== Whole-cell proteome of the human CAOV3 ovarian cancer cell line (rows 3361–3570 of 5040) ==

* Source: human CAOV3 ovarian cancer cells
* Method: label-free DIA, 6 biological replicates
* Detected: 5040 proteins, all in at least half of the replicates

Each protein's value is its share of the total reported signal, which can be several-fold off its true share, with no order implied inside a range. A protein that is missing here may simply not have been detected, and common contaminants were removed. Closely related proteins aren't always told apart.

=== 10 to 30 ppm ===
gene	protein_name
AATF	Protein AATF
ABCB8	Mitochondrial potassium channel ATP-binding subunit
ABCC5	ATP-binding cassette sub-family C member 5
ABRAXAS2	BRISC complex subunit Abraxas 2
ACADS	Short-chain specific acyl-CoA dehydrogenase, mitochondrial
ACTA2/ACTG2	Actin, aortic smooth muscle
ADGRL2	Adhesion G protein-coupled receptor L2
AFAP1	Actin filament-associated protein 1
AGO1	Protein argonaute-1
ALDH1A3	Retinaldehyde dehydrogenase 3
ALDH1L2	Mitochondrial 10-formyltetrahydrofolate dehydrogenase
ALG3	Dol-P-Man:Man(5)GlcNAc(2)-PP-Dol alpha-1,3-mannosyltransferase
AMIGO2	Amphoterin-induced protein 2
ANAPC7	Anaphase-promoting complex subunit 7
ANKLE2	Ankyrin repeat and LEM domain-containing protein 2
ARG2	Arginase-2, mitochondrial
ARGLU1	Arginine and glutamate-rich protein 1
ARHGAP35	Rho GTPase-activating protein 35
ASCC2	Activating signal cointegrator 1 complex subunit 2
ASCC3	Activating signal cointegrator 1 complex subunit 3
ATP2C1	Calcium-transporting ATPase type 2C member 1
ATP6V1F	V-type proton ATPase subunit F
BACC1	BPTF-associated chromatin complex component 1
BCAR1	Breast cancer anti-estrogen resistance protein 1
BRI3BP	BRI3-binding protein
C1orf122	Uncharacterized protein C1orf122
C1orf52	UPF0690 protein C1orf52
CBLL1	E3 ubiquitin-protein ligase Hakai
CC2D1B	Coiled-coil and C2 domain-containing protein 1B
CCDC51	Mitochondrial potassium channel
CCNYL1	Cyclin-Y-like protein 1
CHEK2	Serine/threonine-protein kinase Chk2
CLASP2	CLIP-associating protein 2
CNNM4	Metal transporter CNNM4
COA7	Cytochrome c oxidase assembly factor 7
CORO1A	Coronin-1A
CORO7	Coronin-7
CREB1	Cyclic AMP-responsive element-binding protein 1
DDX55	ATP-dependent RNA helicase DDX55
DERA	Deoxyribose-phosphate aldolase
DHODH	Dihydroorotate dehydrogenase (quinone), mitochondrial
DHX33	ATP-dependent RNA helicase DHX33
DNAH8	Dynein axonemal heavy chain 8
DNAJC1	DnaJ homolog subfamily C member 1
DNAJC13	DnaJ homolog subfamily C member 13
DNAJC5	DnaJ homolog subfamily C member 5
DOCK1	Dedicator of cytokinesis protein 1
DOHH	Deoxyhypusine hydroxylase
DPM3	Dolichol-phosphate mannosyltransferase subunit 3
DPP9	Dipeptidyl peptidase 9
EDIL3	EGF-like repeat and discoidin I-like domain-containing protein 3
EML2	Echinoderm microtubule-associated protein-like 2
ERCC6L	DNA excision repair protein ERCC-6-like
EXOC1	Exocyst complex component 1
FAR1	Fatty acyl-CoA reductase 1
FBLIM1	Filamin-binding LIM protein 1
FBXO17	F-box only protein 17
FMNL2	Formin-like protein 2
FSTL1	Follistatin-related protein 1
GATB	Glutamyl-tRNA(Gln) amidotransferase subunit B, mitochondrial
GATC	Glutamyl-tRNA(Gln) amidotransferase subunit C, mitochondrial
GFPT2	Glutamine--fructose-6-phosphate aminotransferase [isomerizing] 2
GIT1	ARF GTPase-activating protein GIT1
GLDC	Glycine dehydrogenase (decarboxylating), mitochondrial
GNAQ	Guanine nucleotide-binding protein G(q) subunit alpha
GOLT1B	Vesicle transport protein GOT1B
GPT2	Alanine aminotransferase 2
GRWD1	Glutamate-rich WD repeat-containing protein 1
GTF3C2	General transcription factor 3C polypeptide 2
HDAC2	Histone deacetylase 2
HECTD1	E3 ubiquitin-protein ligase HECTD1
HERC2	E3 ubiquitin-protein ligase HERC2
HIP1	Huntingtin-interacting protein 1
HMOX1	Heme oxygenase 1
HNRNPLL	Heterogeneous nuclear ribonucleoprotein L-like
HSF1	Heat shock factor protein 1
HSPA13	Heat shock 70 kDa protein 13
INTS1	Integrator complex subunit 1
INTS13	Integrator complex subunit 13
INTS3	Integrator complex subunit 3
ITGB8	Integrin beta-8
ITSN1	Intersectin-1
KPNA1	Importin subunit alpha-5
L2HGDH	L-2-hydroxyglutarate dehydrogenase, mitochondrial
LRRC41	Leucine-rich repeat-containing protein 41
LTBR	Tumor necrosis factor receptor superfamily member 3
LXN	Latexin
LYN	Tyrosine-protein kinase Lyn
MAP2K4	Dual specificity mitogen-activated protein kinase kinase 4
MAPK14	Mitogen-activated protein kinase 14
MARK2	Serine/threonine-protein kinase MARK2
MEAK7	MTOR-associated protein MEAK7
MED23	Mediator of RNA polymerase II transcription subunit 23
METAP2	Methionine aminopeptidase 2
MFSD1	Lysosomal dipeptide transporter MFSD1
MGST3	Glutathione S-transferase 3, mitochondrial
MLH1	DNA mismatch repair protein Mlh1
MMAB	Corrinoid adenosyltransferase MMAB
MMTAG2	Multiple myeloma tumor-associated protein 2
MRPL20	Large ribosomal subunit protein bL20m
MRPL39	Large ribosomal subunit protein mL39
MRPS30	Large ribosomal subunit protein mL65
MTIF2	Translation initiation factor IF-2, mitochondrial
MTM1	Myotubularin
MYO18A	Unconventional myosin-XVIIIa
NCAPG	Condensin complex subunit 3
NCS1	Neuronal calcium sensor 1
NFS1	Cysteine desulfurase
NID2	Nidogen-2
NOP16	Nucleolar protein 16
NR2C2AP	Nuclear receptor 2C2-associated protein
NT5C	5'(3')-deoxyribonucleotidase, cytosolic type
NUSAP1	Nucleolar and spindle-associated protein 1
OSBPL10	Oxysterol-binding protein-related protein 10
P2RX4	P2X purinoceptor 4
PALS1	Protein PALS1
PARD6B	Partitioning defective 6 homolog beta
PARP4	Protein mono-ADP-ribosyltransferase PARP4
PCDH1	Protocadherin-1
PCID2	PCI domain-containing protein 2
PDP1	[Pyruvate dehydrogenase [acetyl-transferring]]-phosphatase 1, mitochondrial
PDZD11	PDZ domain-containing protein 11
PIGS	GPI-anchor transamidase component PIGS
PIP4P1	Type 1 phosphatidylinositol 4,5-bisphosphate 4-phosphatase
PLEKHA1	Pleckstrin homology domain-containing family A member 1
PLEKHA7	Pleckstrin homology domain-containing family A member 7
PLEKHF1	Pleckstrin homology domain-containing family F member 1
PLEKHO2	Pleckstrin homology domain-containing family O member 2
PLPP3	Phospholipid phosphatase 3
PNO1	RNA-binding protein PNO1
POFUT1	GDP-fucose protein O-fucosyltransferase 1
POLR1G	DNA-directed RNA polymerase I subunit RPA34
POLR2C	DNA-directed RNA polymerase II subunit RPB3
POLR2E	DNA-directed RNA polymerases I, II, and III subunit RPABC1
PPP2R5A	Serine/threonine-protein phosphatase 2A 56 kDa regulatory subunit alpha isoform
PREPL	Prolyl endopeptidase-like
PRKAR1B	cAMP-dependent protein kinase type I-beta regulatory subunit
PTPN12	Tyrosine-protein phosphatase non-receptor type 12
PTRH2	Peptidyl-tRNA hydrolase 2, mitochondrial
PXDN	Peroxidasin homolog
PXMP2	Peroxisomal membrane protein 2
PYGM	Glycogen phosphorylase, muscle form
RAB19	Ras-related protein Rab-19
RAB31	Ras-related protein Rab-31
RAB34	Ras-related protein Rab-34
RBM15	RNA-binding protein 15
RCOR3/RCOR1	REST corepressor 3
RDH10	Retinol dehydrogenase 10
RIOX2	Ribosomal oxygenase 2
RNF31	E3 ubiquitin-protein ligase RNF31
RNF40	E3 ubiquitin-protein ligase BRE1B
RPF1	Ribosome production factor 1
RPRD2	Regulation of nuclear pre-mRNA domain-containing protein 2
SDC4	Syndecan-4
SETD1A	Histone-lysine N-methyltransferase SETD1A
SH3BP1	SH3 domain-binding protein 1
SLC27A4	Long-chain fatty acid transport protein 4
SLC33A1	Acetyl-coenzyme A transporter 1
SLTM	SAFB-like transcription modulator
SMG6	Telomerase-binding protein EST1A
SREK1	Splicing regulatory glutamine/lysine-rich protein 1
SRGAP1	SLIT-ROBO Rho GTPase-activating protein 1
STIM1	Stromal interaction molecule 1
STRIP1	Striatin-interacting protein 1
STXBP1	Syntaxin-binding protein 1
SYAP1	Synapse-associated protein 1
TACC3	Transforming acidic coiled-coil-containing protein 3
TARBP2	RISC-loading complex subunit TARBP2
TARS2	Threonine--tRNA ligase, mitochondrial
TCIRG1	V-type proton ATPase 116 kDa subunit a 3
TEX264	Testis-expressed protein 264
TIMMDC1	Complex I assembly factor TIMMDC1, mitochondrial
TIMP1	Metalloproteinase inhibitor 1
TLCD4	TLC domain-containing protein 4
TMEM192	Transmembrane protein 192
TMEM245	Transmembrane protein 245
TOLLIP	Toll-interacting protein
TOP2B	DNA topoisomerase 2-beta
TOR1AIP2	Torsin-1A-interacting protein 2
TP53BP2	Apoptosis-stimulating of p53 protein 2
TP53RK	EKC/KEOPS complex subunit TP53RK
TPRN	Taperin
TRAPPC8	Trafficking protein particle complex subunit 8
TRIM32	E3 ubiquitin-protein ligase TRIM32
TRIP4	Activating signal cointegrator 1
TRMT5	tRNA (guanine(37)-N(1))-methyltransferase
TRMT6	tRNA (adenine(58)-N(1))-methyltransferase non-catalytic subunit TRM6
TRNT1	CCA tRNA nucleotidyltransferase 1, mitochondrial
TUBA8	Tubulin alpha-8 chain
TUBGCP2	Gamma-tubulin complex component 2
UAP1L1	UDP-N-acetylhexosamine pyrophosphorylase-like protein 1
UBAC2	Ubiquitin-associated domain-containing protein 2
UBE2A	Ubiquitin-conjugating enzyme E2 A
UBE2O	(E3-independent) E2 ubiquitin-conjugating enzyme
UBQLN1	Ubiquilin-1
UBR1	E3 ubiquitin-protein ligase UBR1
UBR7	Putative E3 ubiquitin-protein ligase UBR7
UFSP2	Ufm1-specific protease 2
URGCP	Up-regulator of cell proliferation
VPS4B	Vacuolar protein sorting-associated protein 4B
WASHC5	WASH complex subunit 5
WRNIP1	ATPase WRNIP1
XIAP	E3 ubiquitin-protein ligase XIAP
YRDC	Threonylcarbamoyl-AMP synthase
YTHDC2	3'-5' RNA helicase YTHDC2
YTHDF1	YTH domain-containing family protein 1
YY1	Transcriptional repressor protein YY1
ZC3HAV1L	Zinc finger CCCH-type antiviral protein 1-like
ZNF428	Zinc finger protein 428
ZW10	Centromere/kinetochore protein zw10 homolog